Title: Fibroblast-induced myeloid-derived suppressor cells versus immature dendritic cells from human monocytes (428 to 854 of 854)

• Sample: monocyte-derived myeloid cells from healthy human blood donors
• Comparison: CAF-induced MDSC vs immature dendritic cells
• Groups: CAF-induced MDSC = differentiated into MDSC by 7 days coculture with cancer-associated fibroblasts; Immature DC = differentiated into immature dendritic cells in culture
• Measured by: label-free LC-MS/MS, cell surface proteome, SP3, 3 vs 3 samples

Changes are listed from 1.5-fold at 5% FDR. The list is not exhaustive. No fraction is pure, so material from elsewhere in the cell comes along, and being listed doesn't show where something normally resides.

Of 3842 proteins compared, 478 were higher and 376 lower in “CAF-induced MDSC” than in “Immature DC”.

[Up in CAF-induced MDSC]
gene	protein_name	fold
TLN1	Talin-1	2.3x
ACAA1	3-ketoacyl-CoA thiolase, peroxisomal	2.2x
IGF2R	Cation-independent mannose-6-phosphate receptor	2.2x
SELENOH	Selenoprotein H	2.2x
UPP1	Uridine phosphorylase 1	2.2x
PDLIM7	PDZ and LIM domain protein 7	2.2x
ITPRID2	Protein ITPRID2	2.2x
OSBPL8	Oxysterol-binding protein-related protein 8	2.2x
CYP27B1	25-hydroxyvitamin D-1 alpha hydroxylase, mitochondrial	2.2x
SAMD9	Sterile alpha motif domain-containing protein 9	2.2x
DDI2	Protein DDI1 homolog 2	2.2x
SLC1A5	Neutral amino acid transporter B(0)	2.2x
GBP2	Guanylate-binding protein 2	2.2x
PTPN7	Tyrosine-protein phosphatase non-receptor type 7	2.2x
SERPINB2	Plasminogen activator inhibitor 2	2.2x
SCD	Stearoyl-CoA desaturase	2.2x
ACSL4	Long-chain-fatty-acid--CoA ligase 4	2.2x
HM13	Signal peptide peptidase	2.1x
NBEAL2	Neurobeachin-like protein 2	2.1x
NLRP2	NACHT, LRR and PYD domains-containing protein 2	2.1x
H1-2	Histone H1.2	2.1x
SDHB	Succinate dehydrogenase [ubiquinone] iron-sulfur subunit, mitochondrial	2.1x
ADAM10	Disintegrin and metalloproteinase domain-containing protein 10	2.1x
SLC25A19	Mitochondrial thiamine pyrophosphate carrier	2.1x
TAGLN2	Transgelin-2	2.1x
RCSD1	CapZ-interacting protein	2.1x
SCPEP1	Retinoid-inducible serine carboxypeptidase	2.1x
SPTAN1	Spectrin alpha chain, non-erythrocytic 1	2.1x
GALM	Galactose mutarotase	2.1x
OAT	Ornithine aminotransferase, mitochondrial	2.1x
DMXL1	DmX-like protein 1	2.1x
OTUD4	OTU domain-containing protein 4	2.1x
USP19	Ubiquitin carboxyl-terminal hydrolase 19	2.1x
NCEH1	Neutral cholesterol ester hydrolase 1	2.1x
RAB34	Ras-related protein Rab-34	2.1x
VAV1	Proto-oncogene vav	2.1x
COX5B	Cytochrome c oxidase subunit 5B, mitochondrial	2.1x
RRBP1	Ribosome-binding protein 1	2.1x
DNAJC3	DnaJ homolog subfamily C member 3	2.1x
PAPSS1	Bifunctional 3'-phosphoadenosine 5'-phosphosulfate synthase 1	2.1x
SLC12A7	Solute carrier family 12 member 7	2.1x
YBX3	Y-box-binding protein 3	2x
BSG	Basigin	2x
APLP2	Amyloid beta precursor like protein 2	2x
IQGAP2	Ras GTPase-activating-like protein IQGAP2	2x
PDXDC1	Pyridoxal-dependent decarboxylase domain-containing protein 1	2x
FGR	Tyrosine-protein kinase Fgr	2x
ABCD1	ATP-binding cassette sub-family D member 1	2x
PFKFB3	6-phosphofructo-2-kinase/fructose-2,6-bisphosphatase 3	2x
RPL32	Large ribosomal subunit protein eL32	2x
LILRB1	Leukocyte immunoglobulin-like receptor subfamily B member 1	2x
TGFB1	Transforming growth factor beta-1 proprotein	2x
SNAP23	Synaptosomal-associated protein 23	2x
GOSR1	Golgi SNAP receptor complex member 1	2x
GLRX5	Glutaredoxin-related protein 5, mitochondrial	2x
ARHGAP25	Rho GTPase-activating protein 25	2x
PSEN1	Presenilin-1	2x
FEN1	Flap endonuclease 1	2x
CYTH4	Cytohesin-4	1.9x
ANXA1	Annexin A1	1.9x
PARP1	Poly [ADP-ribose] polymerase 1	1.9x
FAM3C	Protein FAM3C	1.9x
YIPF5	Protein YIPF5	1.9x
RPL29	Large ribosomal subunit protein eL29	1.9x
OCIAD1	OCIA domain-containing protein 1	1.9x
RABGEF1	Rab5 GDP/GTP exchange factor	1.9x
ABCC1	Multidrug resistance-associated protein 1	1.9x
CPVL	Probable serine carboxypeptidase CPVL	1.9x
PRDX6	Peroxiredoxin-6	1.9x
FKBP15	FK506-binding protein 15	1.9x
SLC3A2	Amino acid transporter heavy chain SLC3A2	1.9x
SNAP29	Synaptosomal-associated protein 29	1.9x
DAB2	Disabled homolog 2	1.9x
HMGA1	High mobility group protein HMG-I/HMG-Y	1.9x
EMC10	ER membrane protein complex subunit 10	1.9x
SLC26A11	Sodium-independent sulfate anion transporter	1.9x
ACO2	Aconitate hydratase, mitochondrial	1.9x
DGKZ	Diacylglycerol kinase zeta	1.9x
COX6C	Cytochrome c oxidase subunit 6C	1.9x
NDUFV2	NADH dehydrogenase [ubiquinone] flavoprotein 2, mitochondrial	1.9x
PGAM1	Phosphoglycerate mutase 1	1.9x
ZYX	Zyxin	1.9x
MINK1	Misshapen-like kinase 1	1.8x
DOCK8	Dedicator of cytokinesis protein 8	1.8x
GUSB	Beta-glucuronidase	1.8x
STAT1	Signal transducer and activator of transcription 1-alpha/beta	1.8x
AIF1	Allograft inflammatory factor 1	1.8x
ATL1	Atlastin-1	1.8x
PTGR2	Prostaglandin reductase 2	1.8x
PRKAR1A	cAMP-dependent protein kinase type I-alpha regulatory subunit	1.8x
LASP1	LIM and SH3 domain protein 1	1.8x
SYNJ2BP	Synaptojanin-2-binding protein	1.8x
RASAL2	Ras GTPase-activating protein nGAP	1.8x
ABCC3	ATP-binding cassette sub-family C member 3	1.8x
NENF	Neudesin	1.8x
KCTD12	BTB/POZ domain-containing protein KCTD12	1.8x
TNKS1BP1	182 kDa tankyrase-1-binding protein	1.8x
AAK1	AP2-associated protein kinase 1	1.8x
RAC2	Ras-related C3 botulinum toxin substrate 2	1.8x
ACOT2	Acyl-coenzyme A thioesterase 2, mitochondrial	1.8x
HVCN1	Voltage-gated hydrogen channel 1	1.8x
ARFIP1	Arfaptin-1	1.8x
PPP2R5D	Serine/threonine-protein phosphatase 2A 56 kDa regulatory subunit delta isoform	1.8x
LRCH4	Leucine-rich repeat and calponin homology domain-containing protein 4	1.8x
NDUFB8	NADH dehydrogenase [ubiquinone] 1 beta subcomplex subunit 8, mitochondrial	1.8x
DNAJC10	DnaJ homolog subfamily C member 10	1.8x
HK2	Hexokinase-2	1.8x
RIN3	Ras and Rab interactor 3	1.8x
ARFGAP3	ADP-ribosylation factor GTPase-activating protein 3	1.8x
PKM	Pyruvate kinase PKM	1.8x
SDHA	Succinate dehydrogenase [ubiquinone] flavoprotein subunit, mitochondrial	1.8x
AKR7A2	Aflatoxin B1 aldehyde reductase member 2	1.8x
PPIF	Peptidyl-prolyl cis-trans isomerase F, mitochondrial	1.8x
THEMIS2	Protein THEMIS2	1.8x
ECHDC1	Ethylmalonyl-CoA decarboxylase	1.8x
ALDH2	Aldehyde dehydrogenase, mitochondrial	1.7x
NDUFB9	NADH dehydrogenase [ubiquinone] 1 beta subcomplex subunit 9	1.7x
DENR	Density-regulated protein	1.7x
TYROBP	TYRO protein tyrosine kinase-binding protein	1.7x
EML4	Echinoderm microtubule-associated protein-like 4	1.7x
OXR1	Oxidation resistance protein 1	1.7x
PTPMT1	Phosphatidylglycerophosphatase and protein-tyrosine phosphatase 1	1.7x
LRPAP1	Alpha-2-macroglobulin receptor-associated protein	1.7x
ALCAM	CD166 antigen	1.7x
TBXAS1	Thromboxane-A synthase	1.7x
NARS1	Asparagine--tRNA ligase, cytoplasmic	1.7x
PTK2B	Protein-tyrosine kinase 2-beta	1.7x
UFM1	Ubiquitin-fold modifier 1	1.7x
BABAM1	BRISC and BRCA1-A complex member 1	1.7x
KIAA0930	Uncharacterized protein KIAA0930	1.7x
NDUFA2	NADH dehydrogenase [ubiquinone] 1 alpha subcomplex subunit 2	1.7x
NHERF1	Na(+)/H(+) exchange regulatory cofactor NHE-RF1	1.7x
HMGB3	High mobility group protein B3	1.7x
PIK3AP1	Phosphoinositide 3-kinase adapter protein 1	1.7x
LONP1	Lon protease homolog, mitochondrial	1.7x
CPQ	Carboxypeptidase Q	1.7x
TM6SF1	Transmembrane 6 superfamily member 1	1.7x
KGD4	Alpha-ketoglutarate dehydrogenase component 4	1.7x
SNX9	Sorting nexin-9	1.7x
PCCA	Propionyl-CoA carboxylase alpha chain, mitochondrial	1.7x
CMAS	N-acylneuraminate cytidylyltransferase	1.7x
WDR7	WD repeat-containing protein 7	1.7x
SDF2L1	Stromal cell-derived factor 2-like protein 1	1.7x
WDR91	WD repeat-containing protein 91	1.7x
MTX1	Metaxin-1	1.7x
CUL2	Cullin-2	1.7x
ATG7	Ubiquitin-like modifier-activating enzyme ATG7	1.7x
LDHB	L-lactate dehydrogenase B chain	1.7x
GK/GK3	Glycerol kinase	1.7x
GOLGA2	Golgin subfamily A member 2	1.7x
PTPN6	Tyrosine-protein phosphatase non-receptor type 6	1.7x
ROCK1	Rho-associated protein kinase 1	1.7x
FKBP8	Peptidyl-prolyl cis-trans isomerase FKBP8	1.7x
PEX14	Peroxisomal membrane protein PEX14	1.7x
PTER	N-acetyltaurine hydrolase	1.7x
TMPO	Lamina-associated polypeptide 2, isoform alpha	1.7x
STX5	Syntaxin-5	1.6x
MCM3	DNA replication licensing factor MCM3	1.6x
GMFG	Glia maturation factor gamma	1.6x
NDUFA12	NADH dehydrogenase [ubiquinone] 1 alpha subcomplex subunit 12	1.6x
NDUFS3	NADH dehydrogenase [ubiquinone] iron-sulfur protein 3, mitochondrial	1.6x
CYP51A1	Lanosterol 14-alpha demethylase	1.6x
PFDN5	Prefoldin subunit 5	1.6x
CISD1	CDGSH iron-sulfur domain-containing protein 1	1.6x
FERMT3	Fermitin family homolog 3	1.6x
SGTB	Small glutamine-rich tetratricopeptide repeat-containing protein beta	1.6x
RBM3	RNA-binding protein 3	1.6x
CAPG	Macrophage-capping protein	1.6x
MOV10	Helicase MOV-10	1.6x
AGAP3	Arf-GAP with GTPase, ANK repeat and PH domain-containing protein 3	1.6x
TGOLN2	Trans-Golgi network integral membrane protein 2	1.6x
STX6	Syntaxin-6	1.6x
SH3GLB1	Endophilin-B1	1.6x
SH3BGRL	Adapter SH3BGRL	1.6x
ACADM	Medium-chain specific acyl-CoA dehydrogenase, mitochondrial	1.6x
ARFGAP1	ADP-ribosylation factor GTPase-activating protein 1	1.6x
MAP2K3	Dual specificity mitogen-activated protein kinase kinase 3	1.6x
PTPRC	Receptor-type tyrosine-protein phosphatase C	1.6x
XRN1	5'-3' exoribonuclease 1	1.6x
GNAI3	Guanine nucleotide-binding protein G(i) subunit alpha-3	1.6x
NDUFS4	NADH dehydrogenase [ubiquinone] iron-sulfur protein 4, mitochondrial	1.6x
CD44	CD44 antigen	1.6x
CDK5	Cyclin-dependent kinase 5	1.6x
SHPK	Sedoheptulokinase	1.6x
SETD3	Actin-histidine N-methyltransferase	1.6x
SEC63	Translocation protein SEC63 homolog	1.6x
ENTPD1	Ectonucleoside triphosphate diphosphohydrolase 1	1.6x
COPS7A	COP9 signalosome complex subunit 7a	1.6x
GBE1	1,4-alpha-glucan-branching enzyme	1.6x
RAP1A	Ras-related protein Rap-1A	1.6x
ASAP1	Arf-GAP with SH3 domain, ANK repeat and PH domain-containing protein 1	1.6x
TMEM33	Transmembrane protein 33	1.6x
SUMF1	Formylglycine-generating enzyme	1.6x
SLC16A1	Monocarboxylate transporter 1	1.6x
CISD2	CDGSH iron-sulfur domain-containing protein 2	1.6x
SQOR	Sulfide:quinone oxidoreductase, mitochondrial	1.6x
ARL15	ADP-ribosylation factor-like protein 15	1.6x
PSME4	Proteasome activator complex subunit 4	1.6x
AKR1B1	Aldo-keto reductase family 1 member B1	1.6x
ARHGEF1	Rho guanine nucleotide exchange factor 1	1.6x
LBR	Delta(14)-sterol reductase LBR	1.6x
UCHL3	Ubiquitin carboxyl-terminal hydrolase isozyme L3	1.6x
BIN2	Bridging integrator 2	1.6x
YWHAQ	14-3-3 protein theta	1.6x
AMPD2	AMP deaminase 2	1.6x
EMC7	Endoplasmic reticulum membrane protein complex subunit 7	1.6x
AGAP2	Arf-GAP with GTPase, ANK repeat and PH domain-containing protein 2	1.6x
CLIP1	CAP-Gly domain-containing linker protein 1	1.6x
ACP2	Lysosomal acid phosphatase	1.6x
MSR1	Macrophage scavenger receptor types I and II	1.5x
UBE2J1	Ubiquitin-conjugating enzyme E2 J1	1.5x
GSR	Glutathione reductase, mitochondrial	1.5x
GLS	Glutaminase kidney isoform, mitochondrial	1.5x
PRKCB	Protein kinase C beta type	1.5x
STIP1	Stress-induced-phosphoprotein 1	1.5x
RIPK3	Receptor-interacting serine/threonine-protein kinase 3	1.5x
KPNA2	Importin subunit alpha-1	1.5x
YIF1B	Protein YIF1B	1.5x
SCAMP4	Secretory carrier-associated membrane protein 4	1.5x
WNK1	Serine/threonine-protein kinase WNK1	1.5x
IGBP1	Immunoglobulin-binding protein 1	1.5x
DNAJB12	DnaJ homolog subfamily B member 12	1.5x
OSGEP	tRNA N6-adenosine threonylcarbamoyltransferase	1.5x
SLC4A1AP	Kanadaptin	1.5x
UBA7	Ubiquitin-like modifier-activating enzyme 7	1.5x
RHOA	Transforming protein RhoA	1.5x
LGALS8	Galectin-8	1.5x

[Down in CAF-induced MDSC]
gene_name	description	fold
IMPDH1	Inosine-5'-monophosphate dehydrogenase 1	2.1x
TTC7A	Tetratricopeptide repeat protein 7A	2x
ASAH1	Acid ceramidase	2x
MGST1	Microsomal glutathione S-transferase 1	2x
PCYT2	Ethanolamine-phosphate cytidylyltransferase	2x
EPB41L2	Band 4.1-like protein 2	2x
RELA	Transcription factor p65	2x
UROD	Uroporphyrinogen decarboxylase	2x
WDFY4	WD repeat- and FYVE domain-containing protein 4	2x
CTPS1	CTP synthase 1	2x
AP2S1	AP-2 complex subunit sigma	2x
PDCL3	Phosducin-like protein 3	2x
ACSF2	Medium-chain acyl-CoA ligase ACSF2, mitochondrial	2x
AGO2	Protein argonaute-2	2x
MVD	Diphosphomevalonate decarboxylase	2x
GATM	Glycine amidinotransferase, mitochondrial	2x
PBXIP1	Pre-B-cell leukemia transcription factor-interacting protein 1	2x
TLR2	Toll-like receptor 2	2x
SH3KBP1	SH3 domain-containing kinase-binding protein 1	2x
SCLY	Selenocysteine lyase	2x
PTGES2	Prostaglandin E synthase 2	2x
ACSS2	Acetyl-coenzyme A synthetase, cytoplasmic	2x
GRSF1	G-rich sequence factor 1	2x
STARD7	StAR-related lipid transfer protein 7, mitochondrial	2x
NAPRT	Nicotinate phosphoribosyltransferase	2x
RAC1/RAC3	Ras-related C3 botulinum toxin substrate 1	2x
SAMD9L	Sterile alpha motif domain-containing protein 9-like	2x
HEBP2	Heme-binding protein 2	2x
HMGCS1	Hydroxymethylglutaryl-CoA synthase, cytoplasmic	2x
SPATS2L	SPATS2-like protein	1.9x
PCM1	Pericentriolar material 1 protein	1.9x
CTNNA1	Catenin alpha-1	1.9x
GGA2	ADP-ribosylation factor-binding protein GGA2	1.9x
LPP	Lipoma-preferred partner	1.9x
KTN1	Kinectin	1.9x
HDHD5	Haloacid dehalogenase-like hydrolase domain-containing 5	1.9x
SNX29	Sorting nexin-29	1.9x
CAT	Catalase	1.9x
CNN2	Calponin-2	1.9x
UGP2	UTP--glucose-1-phosphate uridylyltransferase	1.9x
PITPNA	Phosphatidylinositol transfer protein alpha isoform	1.9x
ATP2B1	Plasma membrane calcium-transporting ATPase 1	1.9x
PIK3CG	Phosphatidylinositol 4,5-bisphosphate 3-kinase catalytic subunit gamma isoform	1.9x
LNPEP	Leucyl-cystinyl aminopeptidase	1.9x
PIK3CD	Phosphatidylinositol 4,5-bisphosphate 3-kinase catalytic subunit delta isoform	1.9x
NUDT16	U8 snoRNA-decapping enzyme	1.9x
PLCB3	1-phosphatidylinositol 4,5-bisphosphate phosphodiesterase beta-3	1.9x
LSS	Lanosterol synthase	1.9x
RAB8A	Ras-related protein Rab-8A	1.9x
ADA2	Adenosine deaminase 2	1.9x
FAT3	Protocadherin Fat 3	1.9x
CD59	CD59 glycoprotein	1.9x
ISOC1	Isochorismatase domain-containing protein 1	1.9x
EHD4	EH domain-containing protein 4	1.8x
PITRM1	Presequence protease, mitochondrial	1.8x
PTPRJ	Receptor-type tyrosine-protein phosphatase eta	1.8x
CEBPZ	CCAAT/enhancer-binding protein zeta	1.8x
BCAT2	Branched-chain-amino-acid aminotransferase, mitochondrial	1.8x
STAT6	Signal transducer and activator of transcription 6	1.8x
YWHAH	14-3-3 protein eta	1.8x
PTP4A2	Protein tyrosine phosphatase type IVA 2	1.8x
DPP9	Dipeptidyl peptidase 9	1.8x
RAB43	Ras-related protein Rab-43	1.8x
METAP2	Methionine aminopeptidase 2	1.8x
ARHGAP45	Rho GTPase-activating protein 45	1.8x
HIP1	Huntingtin-interacting protein 1	1.8x
AP1G2	AP-1 complex subunit gamma-like 2	1.8x
IRF5	Interferon regulatory factor 5	1.8x
PHGDH	D-3-phosphoglycerate dehydrogenase	1.8x
CTBP1	C-terminal-binding protein 1	1.8x
MRPS15	Small ribosomal subunit protein uS15m	1.8x
PARP12	Protein mono-ADP-ribosyltransferase PARP12	1.8x
TIPRL	TIP41-like protein	1.8x
CELF2	CUGBP Elav-like family member 2	1.8x
TSC22D4	TSC22 domain family protein 4	1.8x
CPNE1	Copine-1	1.8x
TXLNA	Alpha-taxilin	1.8x
IARS2	Isoleucine--tRNA ligase, mitochondrial	1.8x
FKBP5	Peptidyl-prolyl cis-trans isomerase FKBP5	1.8x
PPP1R7	Protein phosphatase 1 regulatory subunit 7	1.8x
HPRT1	Hypoxanthine-guanine phosphoribosyltransferase	1.8x
DNPEP	Aspartyl aminopeptidase	1.8x
STK4	Serine/threonine-protein kinase 4	1.8x
RENBP	N-acylglucosamine 2-epimerase	1.8x
DRG2	Developmentally-regulated GTP-binding protein 2	1.8x
ABHD12	Lysophosphatidylserine lipase ABHD12	1.8x
DYNLT1	Dynein light chain Tctex-type 1	1.8x
ANKRD13A	Ankyrin repeat domain-containing protein 13A	1.8x
PFKL	ATP-dependent 6-phosphofructokinase, liver type	1.8x
SLC2A6	Solute carrier family 2, facilitated glucose transporter member 6	1.8x
CASP3	Caspase-3	1.8x
F11R	Junctional adhesion molecule A	1.8x
H1-0	Histone H1.0	1.7x
DHRSX	Polyprenol dehydrogenase	1.7x
KIF2A	Kinesin-like protein KIF2A	1.7x
EEFSEC	Selenocysteine-specific elongation factor	1.7x
TRPV2	Transient receptor potential cation channel subfamily V member 2	1.7x
DYNC1LI1	Cytoplasmic dynein 1 light intermediate chain 1	1.7x
S100A9	Protein S100-A9	1.7x
POR	NADPH--cytochrome P450 reductase	1.7x
COL6A1	Collagen alpha-1(VI) chain	1.7x
RAB32	Ras-related protein Rab-32	1.7x
PRDX2	Peroxiredoxin-2	1.7x
SUB1	Activated RNA polymerase II transcriptional coactivator p15	1.7x
RO60	RNA-binding protein RO60	1.7x
IAH1	Isoamyl acetate-hydrolyzing esterase 1 homolog	1.7x
PTBP3	Polypyrimidine tract-binding protein 3	1.7x
PIP4K2A	Phosphatidylinositol 5-phosphate 4-kinase type-2 alpha	1.7x
PIK3R1	Phosphatidylinositol 3-kinase regulatory subunit alpha	1.7x
PREX1	Phosphatidylinositol 3,4,5-trisphosphate-dependent Rac exchanger 1 protein	1.7x
SLC25A20	Mitochondrial carnitine/acylcarnitine carrier protein	1.7x
EIF4A2	Eukaryotic initiation factor 4A-II	1.7x
DOCK11	Dedicator of cytokinesis protein 11	1.7x
TNFAIP8L2	Tumor necrosis factor alpha-induced protein 8-like protein 2	1.7x
DNAJC19	Mitochondrial import inner membrane translocase subunit TIM14	1.7x
UBE2K	Ubiquitin-conjugating enzyme E2 K	1.7x
SARS1	Serine--tRNA ligase, cytoplasmic	1.7x
FLNB	Filamin-B	1.7x
RNH1	Ribonuclease inhibitor	1.7x
ACADVL	Very long-chain specific acyl-CoA dehydrogenase, mitochondrial	1.7x
ARHGAP10	Rho GTPase-activating protein 10	1.7x
EPS15	Epidermal growth factor receptor substrate 15	1.7x
DNPH1	5-hydroxymethyl-dUMP N-hydrolase	1.7x
APAF1	Apoptotic protease-activating factor 1	1.7x
ARID1A	AT-rich interactive domain-containing protein 1A	1.7x
HPS3	BLOC-2 complex member HPS3	1.7x
SRGAP2	SLIT-ROBO Rho GTPase-activating protein 2	1.7x
HSDL2	Hydroxysteroid dehydrogenase-like protein 2	1.7x
PDXK	Pyridoxal kinase	1.7x
SBDS	Ribosome maturation protein SBDS	1.7x
RAB10	Ras-related protein Rab-10	1.7x
TFRC	Transferrin receptor protein 1	1.7x
SNX30	Sorting nexin-30	1.7x
AP3S1	AP-3 complex subunit sigma-1	1.7x
CAPN2	Calpain-2 catalytic subunit	1.7x
ACOT9	Acyl-coenzyme A thioesterase 9, mitochondrial	1.7x
ATL3	Atlastin-3	1.7x
ETHE1	Persulfide dioxygenase ETHE1, mitochondrial	1.7x
OS9	Protein OS-9	1.6x
CD36	Platelet glycoprotein 4	1.6x
ACP3	Prostatic acid phosphatase	1.6x
CYB5R3	NADH-cytochrome b5 reductase 3	1.6x
NECTIN2	Nectin-2	1.6x
PMVK	Phosphomevalonate kinase	1.6x
ALDH6A1	Methylmalonate-semialdehyde/malonate-semialdehyde dehydrogenase [acylating], mitochondrial	1.6x
DDX23	Probable ATP-dependent RNA helicase DDX23	1.6x
PSMB5	Proteasome subunit beta type-5	1.6x
CYP20A1	Cytochrome P450 20A1	1.6x
PSAP	Prosaposin	1.6x
MFSD10	Major facilitator superfamily domain-containing protein 10	1.6x
MVK	Mevalonate kinase	1.6x
USP8	Ubiquitin carboxyl-terminal hydrolase 8	1.6x
CORO1B	Coronin-1B	1.6x
RRP1B	Ribosomal RNA processing protein 1 homolog B	1.6x
ARHGAP9	Rho GTPase-activating protein 9	1.6x
MROH1	Maestro heat-like repeat-containing protein family member 1	1.6x
SGSH	N-sulphoglucosamine sulphohydrolase	1.6x
NUP160	Nuclear pore complex protein Nup160	1.6x
PACS1	Phosphofurin acidic cluster sorting protein 1	1.6x
G6PD	Glucose-6-phosphate 1-dehydrogenase	1.6x
SPRYD4	SPRY domain-containing protein 4	1.6x
CBR3	Carbonyl reductase [NADPH] 3	1.6x
FADS2	Acyl-CoA 6-desaturase	1.6x
FABP3	Fatty acid-binding protein, heart	1.6x
LGALS1	Galectin-1	1.6x
DCPS	m7GpppX diphosphatase	1.6x
ISYNA1	Inositol-3-phosphate synthase 1	1.6x
IRAK4	Interleukin-1 receptor-associated kinase 4	1.6x
RETSAT	All-trans-retinol 13,14-reductase	1.6x
HK1	Hexokinase-1	1.6x
MAPK1	Mitogen-activated protein kinase 1	1.6x
TOR4A	Torsin-4A	1.6x
ANXA7	Annexin A7	1.6x
CYTH1	Cytohesin-1	1.6x
CAPNS1	Calpain small subunit 1	1.6x
PCYT1A	Choline-phosphate cytidylyltransferase A	1.5x
LGALS3	Galectin-3	1.5x
FMNL1	Formin-like protein 1	1.5x
TIAM1	Rho guanine nucleotide exchange factor TIAM1	1.5x
PAIP1	Polyadenylate-binding protein-interacting protein 1	1.5x
NMD3	60S ribosomal export protein NMD3	1.5x
WDR18	WD repeat-containing protein 18	1.5x
TRADD	Tumor necrosis factor receptor type 1-associated DEATH domain protein	1.5x
OTUB1	Ubiquitin thioesterase OTUB1	1.5x
PLPBP	Pyridoxal phosphate homeostasis protein	1.5x
MAT2B	Methionine adenosyltransferase 2 subunit beta	1.5x
CCDC6	Coiled-coil domain-containing protein 6	1.5x
ETFB	Electron transfer flavoprotein subunit beta	1.5x
AKT1	RAC-alpha serine/threonine-protein kinase	1.5x
FIG4	Polyphosphoinositide phosphatase	1.5x
IKBKB	Inhibitor of nuclear factor kappa-B kinase subunit beta	1.5x
RRAGC	Ras-related GTP-binding protein C	1.5x
PYGB	Glycogen phosphorylase, brain form	1.5x
PTPA	Serine/threonine-protein phosphatase 2A activator	1.5x
BACC1	BPTF-associated chromatin complex component 1	1.5x
DOCK2	Dedicator of cytokinesis protein 2	1.5x
RALY	RNA-binding protein Raly	1.5x
HECTD3	E3 ubiquitin-protein ligase HECTD3	1.5x
GAA	Lysosomal alpha-glucosidase	1.5x
HNRNPUL2	Heterogeneous nuclear ribonucleoprotein U-like protein 2	1.5x